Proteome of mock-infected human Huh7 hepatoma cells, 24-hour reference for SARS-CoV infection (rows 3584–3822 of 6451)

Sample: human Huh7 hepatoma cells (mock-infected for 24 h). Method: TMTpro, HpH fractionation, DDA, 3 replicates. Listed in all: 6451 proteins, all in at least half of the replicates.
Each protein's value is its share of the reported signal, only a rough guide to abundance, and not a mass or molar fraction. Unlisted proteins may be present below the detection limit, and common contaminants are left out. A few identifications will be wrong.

3584. ARID4A [P29374]: 36 ppm
3585. OSBPL3 [Q9H4L5]: 36 ppm
3586. TFE3 [P19532]: 36 ppm
3587. YTHDF1 [Q9BYJ9]: 36 ppm
3588. RBBP9 [O75884]: 36 ppm
3589. DNAJC17 [Q9NVM6]: 36 ppm
3590. GYG1 [P46976]: 36 ppm
3591. DAPK3 [O43293]: 36 ppm
3592. FNTA [P49354]: 36 ppm
3593. NOA1 [Q8NC60]: 36 ppm
3594. CFAP298 [P57076]: 36 ppm
3595. HDAC6 [Q9UBN7]: 36 ppm
3596. EAF1 [Q96JC9]: 36 ppm
3597. RALGAPB [Q86X10]: 36 ppm
3598. FBLIM1 [Q8WUP2]: 36 ppm
3599. HUS1 [O60921]: 36 ppm
3600. MTMR1 [Q13613]: 36 ppm
3601. TCF20 [Q9UGU0]: 36 ppm
3602. PXMP2 [Q9NR77]: 36 ppm
3603. RIOX1 [Q9H6W3]: 36 ppm
3604. FSAF1 [Q8NDD1]: 36 ppm
3605. ARL6IP5 [O75915]: 36 ppm
3606. MTRR [Q9UBK8]: 36 ppm
3607. CECR2 [Q9BXF3]: 36 ppm
3608. PALLD [Q8WX93]: 36 ppm
3609. DIS3L2 [Q8IYB7]: 36 ppm
3610. PDCL3 [Q9H2J4]: 35 ppm
3611. ABT1 [Q9ULW3]: 35 ppm
3612. PAFAH1B2 [P68402]: 35 ppm
3613. OBSL1 [O75147]: 35 ppm
3614. UBQLN1 [Q9UMX0]: 35 ppm
3615. CACTIN [Q8WUQ7]: 35 ppm
3616. MED4 [Q9NPJ6]: 35 ppm
3617. HPCAL1 [P37235]: 35 ppm
3618. CAMK2G [Q13555]: 35 ppm
3619. ERCC4 [Q92889]: 35 ppm
3620. ASPSCR1 [Q9BZE9]: 35 ppm
3621. TUBB3 [Q13509]: 35 ppm
3622. ARIH2 [O95376]: 35 ppm
3623. PPIE [Q9UNP9]: 35 ppm
3624. GPR107 [Q5VW38]: 35 ppm
3625. SYNGR2 [O43760]: 35 ppm
3626. ZKSCAN1 [P17029]: 35 ppm
3627. LYN [P07948]: 35 ppm
3628. DYNLRB1 [Q9NP97]: 35 ppm
3629. AP1S1 [P61966]: 35 ppm
3630. SLC39A7 [Q92504]: 35 ppm
3631. SEPTIN6 [Q14141]: 35 ppm
3632. MAP7D2 [Q96T17]: 35 ppm
3633. DCUN1D4 [Q92564]: 35 ppm
3634. PIKFYVE [Q9Y2I7]: 35 ppm
3635. SETD1A [O15047]: 35 ppm
3636. DDA1 [Q9BW61]: 35 ppm
3637. DNAJB4 [Q9UDY4]: 35 ppm
3638. DYNC1LI2 [O43237]: 35 ppm
3639. COX19 [Q49B96]: 35 ppm
3640. PSMG2 [Q969U7]: 35 ppm
3641. SMG8 [Q8ND04]: 35 ppm
3642. EP400 [Q96L91]: 35 ppm
3643. LCMT1 [Q9UIC8]: 35 ppm
3644. ORC1 [Q13415]: 35 ppm
3645. VPS36 [Q86VN1]: 34 ppm
3646. XRN1 [Q8IZH2]: 34 ppm
3647. TUBB2A [Q13885]: 34 ppm
3648. NMNAT1 [Q9HAN9]: 34 ppm
3649. USE1 [Q9NZ43]: 34 ppm
3650. MGMT [P16455]: 34 ppm
3651. ASCC2 [Q9H1I8]: 34 ppm
3652. SYF2 [O95926]: 34 ppm
3653. GEMIN6 [Q8WXD5]: 34 ppm
3654. RNF2 [Q99496]: 34 ppm
3655. CYBC1 [Q9BQA9]: 34 ppm
3656. TRIP6 [Q15654]: 34 ppm
3657. CDC123 [O75794]: 34 ppm
3658. TAB1 [Q15750]: 34 ppm
3659. MRPS10 [P82664]: 34 ppm
3660. KPNA6 [O60684]: 34 ppm
3661. SLU7 [O95391]: 34 ppm
3662. DPY19L1 [Q2PZI1]: 34 ppm
3663. MYCBP [Q99417]: 34 ppm
3664. SH3PXD2B [A1X283]: 34 ppm
3665. CXXC1 [Q9P0U4]: 34 ppm
3666. VPS41 [P49754]: 34 ppm
3667. IRF3 [Q14653]: 34 ppm
3668. RAB5IF [Q9BUV8]: 34 ppm
3669. ANKS1A [Q92625]: 34 ppm
3670. TMEM205 [Q6UW68]: 34 ppm
3671. ADO [Q96SZ5]: 34 ppm
3672. CKS1B [P61024]: 34 ppm
3673. EHMT2 [Q96KQ7]: 34 ppm
3674. VIPAS39 [Q9H9C1]: 34 ppm
3675. RIPK1 [Q13546]: 34 ppm
3676. ARMH3 [Q5T2E6]: 34 ppm
3677. H2AC21 [Q8IUE6]: 34 ppm
3678. MRPS17 [Q9Y2R5]: 34 ppm
3679. IFT25 [Q9Y547]: 34 ppm
3680. PRPF39 [Q86UA1]: 34 ppm
3681. MALSU1 [Q96EH3]: 34 ppm
3682. TRMT112 [Q9UI30]: 34 ppm
3683. DNAAF10 [Q96MX6]: 34 ppm
3684. NSMCE2 [Q96MF7]: 34 ppm
3685. BCAR1 [P56945]: 33 ppm
3686. ACTC1 [P68032]: 33 ppm
3687. PTBP3 [O95758]: 33 ppm
3688. PPP2R5D [Q14738]: 33 ppm
3689. COPS7B [Q9H9Q2]: 33 ppm
3690. GTF2E1 [P29083]: 33 ppm
3691. ZNF512 [Q96ME7]: 33 ppm
3692. YEATS4 [O95619]: 33 ppm
3693. H2AC25 [Q7L7L0]: 33 ppm
3694. BEND3 [Q5T5X7]: 33 ppm
3695. BRCC3 [P46736]: 33 ppm
3696. HPF1 [Q9NWY4]: 33 ppm
3697. ITM2B [Q9Y287]: 33 ppm
3698. BET1L [Q9NYM9]: 33 ppm
3699. ZNF593 [O00488]: 33 ppm
3700. MCRIP1 [C9JLW8]: 33 ppm
3701. GTSF1 [Q8WW33]: 33 ppm
3702. TMEM263 [Q8WUH6]: 33 ppm
3703. PREPL [Q4J6C6]: 33 ppm
3704. MAP3K7 [O43318]: 33 ppm
3705. ANKMY2 [Q8IV38]: 33 ppm
3706. MMTAG2 [Q9BU76]: 33 ppm
3707. VPS51 [Q9UID3]: 33 ppm
3708. LIMS1 [P48059]: 33 ppm
3709. GPATCH1 [Q9BRR8]: 33 ppm
3710. MED23 [Q9ULK4]: 33 ppm
3711. KIF20A [O95235]: 33 ppm
3712. PARVA [Q9NVD7]: 33 ppm
3713. RALYL [Q86SE5]: 33 ppm
3714. CCPG1 [Q9ULG6]: 33 ppm
3715. PARP14 [Q460N5]: 33 ppm
3716. TTI2 [Q6NXR4]: 33 ppm
3717. PCF11 [O94913]: 33 ppm
3718. NECAP2 [Q9NVZ3]: 33 ppm
3719. TMEM141 [Q96I45]: 33 ppm
3720. IGBP1 [P78318]: 33 ppm
3721. UPF3B [Q9BZI7]: 33 ppm
3722. PURA [Q00577]: 33 ppm
3723. SGSH [P51688]: 33 ppm
3724. B3GALT6 [Q96L58]: 33 ppm
3725. AAGAB [Q6PD74]: 33 ppm
3726. CSRP2 [Q16527]: 33 ppm
3727. SF3B4 [Q15427]: 33 ppm
3728. HS1BP3 [Q53T59]: 33 ppm
3729. WRNIP1 [Q96S55]: 33 ppm
3730. CFAP20 [Q9Y6A4]: 33 ppm
3731. TUBGCP3 [Q96CW5]: 33 ppm
3732. DENND4A [Q7Z401]: 33 ppm
3733. FNBP1 [Q96RU3]: 33 ppm
3734. RNASEH2B [Q5TBB1]: 33 ppm
3735. GLE1 [Q53GS7]: 33 ppm
3736. SETD7 [Q8WTS6]: 33 ppm
3737. PRCC [Q92733]: 33 ppm
3738. HOMER3 [Q9NSC5]: 33 ppm
3739. ANKRD52 [Q8NB46]: 33 ppm
3740. PAXIP1 [Q6ZW49]: 33 ppm
3741. PPM1A [P35813]: 33 ppm
3742. GDF15 [Q99988]: 33 ppm
3743. NDC80 [O14777]: 33 ppm
3744. FXN [Q16595]: 33 ppm
3745. IL6ST [P40189]: 33 ppm
3746. XRCC4 [Q13426]: 33 ppm
3747. TOR1B [O14657]: 33 ppm
3748. PRPF38A [Q8NAV1]: 32 ppm
3749. JPT1 [Q9UK76]: 32 ppm
3750. ECT2 [Q9H8V3]: 32 ppm
3751. PXMP4 [Q9Y6I8]: 32 ppm
3752. ZFYVE16 [Q7Z3T8]: 32 ppm
3753. OXSM [Q9NWU1]: 32 ppm
3754. BUB1B [O60566]: 32 ppm
3755. CIB1 [Q99828]: 32 ppm
3756. ACAP2 [Q15057]: 32 ppm
3757. THBS4 [P35443]: 32 ppm
3758. CSRP1 [P21291]: 32 ppm
3759. ASAP2 [O43150]: 32 ppm
3760. HIF1AN [Q9NWT6]: 32 ppm
3761. PUS7L [Q9H0K6]: 32 ppm
3762. PHLDB1 [Q86UU1]: 32 ppm
3763. SCAF4 [O95104]: 32 ppm
3764. GOLPH3L [Q9H4A5]: 32 ppm
3765. C2CD5 [Q86YS7]: 32 ppm
3766. TAF9 [Q16594]: 32 ppm
3767. AKT2 [P31751]: 32 ppm
3768. ATP5MF [P56134]: 32 ppm
3769. AAMDC [Q9H7C9]: 32 ppm
3770. CLRN3 [Q8NCR9]: 32 ppm
3771. PEF1 [Q9UBV8]: 32 ppm
3772. TIMM9 [Q9Y5J7]: 32 ppm
3773. NUDT19 [A8MXV4]: 32 ppm
3774. INTS9 [Q9NV88]: 32 ppm
3775. INTS5 [Q6P9B9]: 32 ppm
3776. HPRT1 [P00492]: 32 ppm
3777. ADH6 [P28332]: 32 ppm
3778. CHAF1B [Q13112]: 32 ppm
3779. YOD1 [Q5VVQ6]: 32 ppm
3780. TRMT2A [Q8IZ69]: 32 ppm
3781. INTS7 [Q9NVH2]: 32 ppm
3782. CIAO1 [O76071]: 32 ppm
3783. GNAI2 [P04899]: 31 ppm
3784. ABHD14B [Q96IU4]: 31 ppm
3785. FTH1 [P02794]: 31 ppm
3786. DLGAP4 [Q9Y2H0]: 31 ppm
3787. RNGTT [O60942]: 31 ppm
3788. TP53RK [Q96S44]: 31 ppm
3789. NSD3 [Q9BZ95]: 31 ppm
3790. CNOT2 [Q9NZN8]: 31 ppm
3791. SLC26A6 [Q9BXS9]: 31 ppm
3792. ACP6 [Q9NPH0]: 31 ppm
3793. DHRS13 [Q6UX07]: 31 ppm
3794. MAEA [Q7L5Y9]: 31 ppm
3795. GADD45GIP1 [Q8TAE8]: 31 ppm
3796. PEX16 [Q9Y5Y5]: 31 ppm
3797. ATPAF2 [Q8N5M1]: 31 ppm
3798. AP2S1 [P53680]: 31 ppm
3799. TTI1 [O43156]: 31 ppm
3800. RAP2B [P61225]: 31 ppm
3801. POLE [Q07864]: 31 ppm
3802. OPA3 [Q9H6K4]: 31 ppm
3803. NCAPD3 [P42695]: 31 ppm
3804. TIMM23 [O14925]: 31 ppm
3805. KANK1 [Q14678]: 31 ppm
3806. RTN2 [O75298]: 31 ppm
3807. PIGU [Q9H490]: 31 ppm
3808. DVL2 [O14641]: 31 ppm
3809. TMX4 [Q9H1E5]: 31 ppm
3810. RAB33B [Q9H082]: 31 ppm
3811. FAM98B [Q52LJ0]: 31 ppm
3812. ABCC5 [O15440]: 31 ppm
3813. DCAF7 [P61962]: 31 ppm
3814. MPV17L [Q2QL34]: 31 ppm
3815. PPP4R3B [Q5MIZ7]: 31 ppm
3816. TIMM17B [O60830]: 31 ppm
3817. INPPL1 [O15357]: 31 ppm
3818. TMBIM1 [Q969X1]: 31 ppm
3819. SLC30A1 [Q9Y6M5]: 31 ppm
3820. MRPL10 [Q7Z7H8]: 31 ppm
3821. TASOR2 [Q5VWN6]: 31 ppm
3822. DNAJB14 [Q8TBM8]: 31 ppm